**Sus scrofa SPTLC2 (Serine palmitoyltransferase long chain base subunit 2)**

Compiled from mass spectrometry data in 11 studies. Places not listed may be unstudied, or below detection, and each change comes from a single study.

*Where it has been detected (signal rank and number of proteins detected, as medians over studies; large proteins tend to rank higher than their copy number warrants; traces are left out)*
• anterior pituitary cells: no. 470 of 6400 (1 study)
• stomach fundus: no. 630 of 2400 (1 study)
• proximal colon: no. 920 of 3500 (1 study)
• pancreatic ductal organoids: no. 1400 of 8300 (1 study)
• distal colon: no. 970 of 3200 (1 study)
• jejunum: no. 1200 of 3500 (1 study)
• cecum: no. 1400 of 3500 (1 study)
• IPEC-J2 cells (Sus scrofa with Salmonella enterica): no. 1100 of 2100 (1 study)
• stomach pylorus: no. 1400 of 3000 (1 study)
• IPEC-J2 cells: no. 1400 of 2000 (1 study)
• lung: no. 2400 of 4600 (1 study)
• pituitary gland: no. 2900 of 6400 (1 study)
• pancreas: no. 3000 of 6500 (2 studies, 2400 to 3600)
• duodenum: no. 2200 of 3500 (1 study)
• ileum: no. 2200 of 3300 (1 study)
• granulosa cells: no. 2600 of 4300 (1 study)
• lung: no. 3600 of 6100 (1 study)
• liver: no. 3500 of 5600 (1 study)